## THUMPD1, THUMP domain-containing protein 1 in Homo sapiens [Q9NXG2] (entries 1 to 270 of 810)

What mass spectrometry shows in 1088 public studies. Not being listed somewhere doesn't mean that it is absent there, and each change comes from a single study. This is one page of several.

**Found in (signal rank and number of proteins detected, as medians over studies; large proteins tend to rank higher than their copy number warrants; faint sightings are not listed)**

iPSC-derived neuronal cells: #520 of 7600 (1 study)
naive T cells: #440 of 5400 (1 study)
CD4+CCR6+ T cells: #430 of 5000 (1 study)
Merkel cell carcinoma xenograft tumor (Homo sapiens with Mus musculus): #680 of 11000 (1 study)
KM12L4a cells: #520 of 5600 (1 study)
telencephalic organoids: #600 of 5900 (1 study)
memory T cells: #600 of 5500 (1 study)
JJN-3 cells: #820 of 8400 (1 study)
neurons: #690 of 5800 (1 study)
CHME3 cells: #560 of 3800 (1 study)
NALM-6 cells: #850 of 8100 (1 study)
HepAD38 cells: #650 of 4400 (1 study)
double-positive cells: #740 of 5800 (1 study)
mobilized peripheral blood CD34+ cells: #900 of 8300 (1 study)
peripheral blood mononuclear cells: #780 of 5900 (5 studies, 590 to 1300)
tumor: #800 of 6200 (1 study)
osteosarcoma cells: #880 of 7100 (1 study)
fibroblasts (Homo sapiens with Human betaherpesvirus 5): #880 of 6900 (1 study)
MD55A3 cells: #930 of 7700 (1 study)
mammary epithelial and breast cancer cell lines: #700 of 4300 (1 study)
fibroblasts (Homo sapiens with Murine respirovirus): #920 of 7300 (1 study)
CD3+ T cells: #600 of 3100 (1 study)
conventional CD4+ T cells: #590 of 3000 (1 study)
PSN1 cells: #1000 of 8900 (1 study)
Ewing sarcoma xenograft tumors (Homo sapiens with Mus musculus): #820 of 5600 (1 study)
CD34+ hematopoietic stem/progenitor cells: #940 of 7000 (1 study)
NCI-H929 cells: #1000 of 8500 (1 study)
B cells: #630 of 2900 (3 studies, 240 to 710)
MCF7 and T47D cells: #1000 of 7400 (1 study)
1321N1 cells: #1200 of 11000 (1 study)
OECM-1 cells: #960 of 6700 (1 study)
prostate tumor orthograft (Homo sapiens with Mus musculus): #640 of 3000 (1 study)
RD cells (Homo sapiens with Enterovirus A71): #600 of 2600 (1 study)
leukemic stem/progenitor cells: #1100 of 7800 (1 study)
RCC4 cells: #950 of 6300 (1 study)
Ishikawa cells: #880 of 5400 (2 studies, 280 to 1500)
BT40 cells: #820 of 4600 (1 study)
PNT1A cells: #880 of 5300 (1 study)
AC16 cells (Homo sapiens with Severe acute respiratory syndrome coronavirus 2): #820 of 4400 (1 study)
SNU-C5 cells (Homo sapiens with Escherichia coli): #1200 of 9100 (1 study)
LS180 cells: #1300 of 11000 (1 study)
regulatory T cells: #700 of 3100 (1 study)
patient-derived glioblastoma cells: #810 of 4100 (1 study)
giant cell tumor of bone cells: #1100 of 7000 (1 study)
NCI-H1568 cells: #1100 of 7200 (1 study)
OCI-Ly1 cells: #1200 of 7900 (1 study)
BT-474 cells: #1000 of 5800 (4 studies, 960 to 1800)
SNU-C5 cells: #1200 of 8000 (1 study)
MEL202 R625G-DEG cells: #1200 of 7900 (1 study)
HCCLM3 cells: #1000 of 5800 (1 study)
trophectoderm-like cells: #1200 of 8600 (1 study)
neural stem cells: #1200 of 8400 (2 studies, 890 to 1500)
neural progenitor cells: #1100 of 7300 (3 studies, 590 to 1500)
293T cells (Homo sapiens with Severe acute respiratory syndrome coronavirus 2): #1200 of 7600 (1 study)
induced regulatory T cells: #810 of 3500 (1 study)
bone marrow plasma cells: #960 of 4900 (2 studies, 790 to 1100)
OPM-2 cells: #1200 of 8100 (1 study)
HL-60 cells: #1000 of 5400 (5 studies, 580 to 2300)
stem cell-derived cerebral organoids: #1000 of 5600 (1 study)
pericytes (Homo sapiens with Severe acute respiratory syndrome coronavirus 2): #1100 of 6500 (1 study)
ovarian tumor: #1200 of 7300 (3 studies, 1100 to 1600)
HLE-B3 cells: #960 of 4600 (1 study)
U1 cells (Homo sapiens with Human immunodeficiency virus 1): #1100 of 6400 (1 study)
KMS-34 cells: #970 of 4700 (1 study)
NLF cells: #860 of 3600 (1 study)
embryoid bodies: #1200 of 7200 (1 study)
embryonic stem cells: #1200 of 7200 (5 studies, 740 to 2600)
pericytes (Homo sapiens with Human immunodeficiency virus 1 with Severe acute respiratory syndrome coronavirus 2): #1200 of 6500 (1 study)
KM12SM cells: #1200 of 6700 (1 study)
KM12C cells: #1200 of 6800 (1 study)
pleura: #1100 of 5500 (1 study)
DAOY cells: #1100 of 5900 (2 studies, 750 to 1500)
IMR-32 cells: #840 of 3200 (1 study)
iPSC-derived neural cells: #1400 of 8300 (1 study)
naive B cells: #880 of 3300 (2 studies, 610 to 1100)
iPSC-derived midbrain progenitor cells: #1200 of 6700 (1 study)
TEX cells: #1300 of 6800 (1 study)
K562 cells: #1200 of 5900 (23 studies, middle half 960 to 1500)
TIG-3 cells: #1300 of 6700 (1 study)
Ewing sarcoma cells: #1300 of 7300 (1 study)
melanoma: #1400 of 7300 (3 studies, 1200 to 1400)
ABC-1 cells: #920 of 3300 (1 study)
NUGC cells: #760 of 2200 (1 study)
NBL-S cells: #1000 of 3900 (1 study)
SD-1 cells: #1200 of 5700 (1 study)
pancreatic tumor: #1500 of 8200 (2 studies, 1400 to 1500)
WaGa cells (Homo sapiens with Merkel cell polyomavirus): #1000 of 4200 (1 study)
RPMI-8226 cells: #1300 of 6200 (2 studies)
HFFF-TERT fibroblasts (Homo sapiens with Human betaherpesvirus 5): #1300 of 7000 (2 studies, 1000 to 1700)
cytotrophoblast progenitor cells: #870 of 2900 (1 study)
H460 cells: #1100 of 4800 (2 studies, 760 to 1500)
GSC456 glioblastoma stem cells: #1400 of 7000 (1 study)
CD8+ T cells: #790 of 2400 (4 studies, 440 to 1300)
Ramos cells: #1100 of 4500 (5 studies, 920 to 1500)
low-grade serous ovarian carcinoma cell lines: #1200 of 5500 (1 study)
testis: #1200 of 5700 (1 study)
ARPE-19 cells: #1300 of 6600 (2 studies, 1000 to 1700)
HT-29 cells: #1400 of 7100 (6 studies, 1100 to 2200)
LP-1 cells: #1500 of 8100 (1 study)
KBM-7 cells: #1500 of 7500 (1 study)
ovarian clear cell carcinoma cells: #1300 of 6100 (1 study)
kidney tubulointerstitium: #1400 of 6800 (1 study)
KG-1a cells: #1300 of 6000 (1 study)
pancreas: #1300 of 6200 (3 studies, 930 to 2100)
lymphoma cell lines: #1600 of 9100 (1 study)
glioma stem cells: #1500 of 7000 (3 studies, 910 to 3000)
trophoblast stem cells: #1300 of 5200 (2 studies, 990 to 1500)
retina: #1100 of 4100 (2 studies, 840 to 1400)
HaCaT cells (Homo sapiens with Human alphaherpesvirus 1): #1300 of 5800 (1 study)
PeTa cells: #1100 of 3700 (1 study)
LNCaP AI cells: #1400 of 6700 (1 study)
SW620 cells: #1400 of 6700 (4 studies, 1100 to 2400)
SET-2 cells: #1400 of 5900 (1 study)
mammary xenograft tumor (Homo sapiens with Mus musculus): #1600 of 8100 (1 study)
neural stem cell spheroids: #910 of 2600 (1 study)
brain organoids (Homo sapiens with Oropouche virus): #1300 of 5200 (1 study)
pericytes: #1400 of 6500 (1 study)
Calu-3 cells (Homo sapiens with Severe acute respiratory syndrome coronavirus 2): #1500 of 7400 (4 studies, 1200 to 1900)
luminal progenitor cells: #1400 of 5800 (1 study)
kidney tubular epithelial cells: #1700 of 9200 (1 study)
LS1034 cells: #1600 of 7900 (1 study)
urothelial tumor cells: #1100 of 3700 (1 study)
cerebellum: #1100 of 3800 (3 studies, 940 to 1800)
lentoid bodies: #1700 of 8700 (1 study)
chronic lymphocytic leukemia cells: #1100 of 3800 (3 studies, 870 to 1300)
22Rv1 cells: #1300 of 5100 (8 studies, middle half 1100 to 1800)
PLB-985 cells: #1400 of 5900 (1 study)
tonsil: #1300 of 5000 (1 study)
MKL-1 cells (Homo sapiens with Merkel cell polyomavirus): #1100 of 3900 (1 study)
mesangial cells: #1500 of 6800 (1 study)
bone marrow mesenchymal stem cells: #1400 of 5500 (2 studies, 1200 to 1500)
THP-1 macrophages (Homo sapiens with Vaccinia virus): #1600 of 7200 (1 study)
MOLT-4 cells: #1400 of 5600 (2 studies, 1000 to 1700)
thymus: #1000 of 3100 (1 study)
SW1990 cells: #1600 of 7000 (1 study)
T24 cells: #1400 of 5700 (3 studies, 1400 to 1800)
A-498 cells: #1400 of 5300 (2 studies, 1100 to 1600)
BEAS-2B cells: #1300 of 5100 (2 studies, 1300 to 1400)
induced pluripotent stem cells: #1600 of 7300 (18 studies, middle half 1400 to 1800)
HK-2 cells (Homo sapiens with Severe acute respiratory syndrome coronavirus 2): #1200 of 4300 (1 study)
pancreatic neuroendocrine neoplasm: #1600 of 7000 (1 study)
adipose tissue mast cells: #1000 of 3000 (1 study)
pluripotent stem cells: #1400 of 5600 (1 study)
naive pluripotent stem cells: #1200 of 4300 (1 study)
lung airway cells: #730 of 1500 (1 study)
retinal pigment epithelium: #1600 of 7100 (1 study)
HepG2 cells: #1500 of 6000 (20 studies, middle half 1100 to 1900)
skin mast cells: #1000 of 2900 (1 study)
HGEK-16 gingival keratinocytes (Homo sapiens with Aggregatibacter aphrophilus with Aggregatibacter actinomycetemcomitans): #1100 of 3300 (1 study)
LM2 cells: #1600 of 7400 (1 study)
293T cells: #1400 of 5400 (2 studies, 1200 to 1600)
medulloblastoma tumor: #1700 of 8300 (1 study)
CD4+ CAR-T cells: #1400 of 5100 (1 study)
SNU-423 cells: #1600 of 6600 (1 study)
SK-MEL-28 cells: #2000 of 11000 (1 study)
prostate: #980 of 2500 (4 studies, 360 to 1300)
patient-derived tumoroids: #1600 of 6600 (1 study)
colorectal cancer organoids: #1500 of 6200 (3 studies, 820 to 2000)
HCT-15 cells: #1500 of 5900 (2 studies, 1300 to 1700)
K029A cells: #1600 of 6600 (1 study)
medulloblastoma: #1700 of 7700 (2 studies)
AML cells: #1500 of 5800 (4 studies, 1300 to 2300)
urothelial tumoroids: #1200 of 3800 (1 study)
U-87 MG cells: #1700 of 7400 (3 studies, 1500 to 3500)
lymphoblastoid cells: #1200 of 3600 (2 studies, 870 to 1500)
BeWo b30 cells: #1200 of 4000 (1 study)
Calu-3 cells: #1700 of 7400 (2 studies, 1500 to 1900)
SW48 cells: #1100 of 3400 (1 study)
A549 cells (Homo sapiens with Simian adenovirus Y25 with Severe acute respiratory syndrome coronavirus 2): #1600 of 6400 (1 study)
A431/CCKBR cells: #1200 of 3500 (1 study)
NT2-D1 cells: #1400 of 4800 (1 study)
ovarian carcinoma: #1300 of 4400 (1 study)
A549-hACE2 cells: #1600 of 6700 (1 study)
UPMM3 cells: #1100 of 3200 (1 study)
Jurkat cells: #1600 of 6200 (17 studies, middle half 1300 to 1800)
BJ-5ta cells: #1600 of 6400 (1 study)
HPAC cells: #1600 of 6100 (1 study)
VCaP cells: #1600 of 6300 (2 studies, 1500 to 1600)
pancreatic cancer cell lines: #1200 of 3500 (1 study)
HepaRG cells: #940 of 2200 (1 study)
H9 embryonic stem cells: #1400 of 4600 (1 study)
SH-SY5Y cells: #1700 of 7300 (14 studies, middle half 1200 to 2200)
A549-hACE2 cells (Homo sapiens with Severe acute respiratory syndrome coronavirus 2): #1600 of 6700 (1 study)
synovial membrane: #1700 of 7000 (1 study)
A549-ACE2 cells (Homo sapiens with Severe acute respiratory syndrome-related coronavirus): #1500 of 5700 (1 study)
AMO-1 cells: #1300 of 3900 (2 studies, 860 to 1700)
HFE cells: #830 of 1700 (1 study)
SeAx cells: #1200 of 3500 (1 study)
peripheral blood leukemia cells: #1500 of 5600 (3 studies, 1400 to 2000)
differentiated SH-SY5Y cells: #740 of 1300 (1 study)
MCF7 cells: #1400 of 4600 (32 studies, middle half 980 to 1600)
SK-OV-3 cells: #1400 of 4400 (4 studies, 410 to 3200)
fibroblasts (Homo sapiens with human cytomegalovirus): #1700 of 6600 (1 study)
HEL cells: #1500 of 5500 (1 study)
CD8+ T cell clones: #1100 of 2800 (1 study)
HaCaT cells: #1400 of 4900 (6 studies, 1200 to 1900)
UPMD2 cells: #1200 of 3200 (1 study)
OE33 cells: #1400 of 4600 (2 studies, 1000 to 1800)
BT-549 cells: #1600 of 5900 (4 studies, 1200 to 2300)
CD4+ T cells: #1500 of 5200 (4 studies, 660 to 5000)
LGG275 astrocytoma cells: #1500 of 5300 (1 study)
A549 cells (Homo sapiens with Influenza B virus): #1500 of 5300 (1 study)
SK-BR-3 cells: #1600 of 5600 (3 studies, 1300 to 1800)
skin tumor: #1700 of 6500 (1 study)
LNCaP-abl cells: #910 of 1900 (1 study)
HGEK-16 gingival keratinocytes (Homo sapiens with Aggregatibacter aphrophilus): #1200 of 3300 (1 study)
JSQ-3 cells: #1200 of 3300 (1 study)
AML blasts: #1600 of 5800 (2 studies)
OKF6/TERT1 cells: #1400 of 4100 (1 study)
articular chondrocytes: #1800 of 7200 (1 study)
GP2d cells: #1700 of 6200 (1 study)
A549 cells (Homo sapiens with Influenza A virus): #1800 of 7100 (4 studies, 1300 to 1900)
RKO cells: #1600 of 5600 (8 studies, middle half 1100 to 1800)
iPSC-derived retinal pigment epithelium: #1900 of 7600 (1 study)
midbrain organoids: #1400 of 4400 (2 studies, 920 to 1900)
U937 cells: #1600 of 5400 (6 studies, 700 to 2200)
imBMEP-A cells: #1300 of 3500 (1 study)
KG-1 cells: #1700 of 6000 (1 study)
blastocyst: #1600 of 5800 (1 study)
activated CD4+ T cells: #1300 of 3400 (1 study)
osteoblasts: #1800 of 7100 (1 study)
cervical squamous cell carcinoma cells: #1700 of 6300 (1 study)
EBC-1 cells: #1500 of 5000 (2 studies, 1300 to 1800)
OMM2.5 cells: #1200 of 3400 (1 study)
JeKo-1 cells: #1600 of 5500 (1 study)
acute myeloid leukemia cells: #1400 of 4300 (1 study)
iPSC-derived astrocytes (Homo sapiens with JC polyomavirus): #1900 of 7600 (1 study)
esophagus: #1300 of 3400 (5 studies, 870 to 2000)
HEL92.1.7 cells: #1700 of 5800 (1 study)
Huh7 cells (Homo sapiens with Severe acute respiratory syndrome coronavirus 2): #1700 of 5900 (2 studies)
hematopoietic stem cells: #1300 of 3500 (1 study)
ME-1 cells: #1700 of 5800 (1 study)
HGEK-16 gingival keratinocytes: #1200 of 3100 (1 study)
pancreatic duct-like organoids: #1600 of 5200 (2 studies, 1300 to 1800)
kidney organoids: #1400 of 3800 (2 studies, 970 to 1700)
Hep3B2.1-7 cells: #1800 of 6600 (1 study)
A549 cells: #1700 of 6200 (29 studies, middle half 1300 to 2300)
intermediate monocytes: #1400 of 4100 (1 study)
hTERT RPE-1 cells: #1900 of 7100 (3 studies, 1800 to 2000)
T cells: #1400 of 4000 (7 studies, 470 to 1600)
NCI-H292 cells: #1700 of 6000 (1 study)
cerebral organoids: #1700 of 6100 (7 studies, 820 to 3000)
metastatic pancreatic ductal adenocarcinoma tumor: #1900 of 7000 (1 study)
MM.1S cells: #1700 of 5600 (8 studies, middle half 1400 to 1900)
SU.86.86 cells: #2000 of 7900 (1 study)
LX-2 cells: #1900 of 7300 (2 studies, 1600 to 2200)
breast tumor: #1500 of 4400 (6 studies, 1000 to 2000)
Panc 10.05 cells: #1600 of 5500 (1 study)
HCT116 cells: #1600 of 5400 (32 studies, middle half 1300 to 1900)
MDA-MB-231-LM2 cells: #1700 of 5600 (1 study)
HMy2.C1R cells: #2000 of 7700 (1 study)
LUHMES cells: #1500 of 4700 (2 studies, 1200 to 1900)
A549 cells (Homo sapiens with Severe acute respiratory syndrome coronavirus 2): #1400 of 4100 (4 studies, 1000 to 2100)
WM239A cells: #1900 of 7200 (1 study)
U2OS cells: #1700 of 5400 (17 studies, middle half 1300 to 2200)
SK-N-BE(2) cells: #1800 of 6600 (2 studies, 1200 to 2400)
UT-7 cells: #1700 of 5900 (1 study)
2102Ep cells: #1300 of 3200 (1 study)
SW1463 cells: #2100 of 8600 (1 study)
colon cancer cells: #1800 of 6100 (1 study)
gastric cancer cell lines: #2000 of 7500 (1 study)
iPSC-derived dopaminergic neurons: #2100 of 8800 (1 study)
SUM159PT cells: #1700 of 5600 (5 studies, 1500 to 2100)
EA.hy926 cells: #2000 of 7900 (2 studies, 1600 to 2500)
circulating osteoprogenitor cells: #1200 of 2900 (1 study)
Hs 578T cells: #1700 of 5600 (2 studies, 1300 to 2200)
T47D cells: #1500 of 4300 (8 studies, middle half 1400 to 1900)
stem cell-derived cardiomyocyte aggregates: #1400 of 4000 (1 study)
liver metastasis: #1900 of 7000 (1 study)
NB1 cells: #2100 of 8300 (2 studies, 1800 to 2400)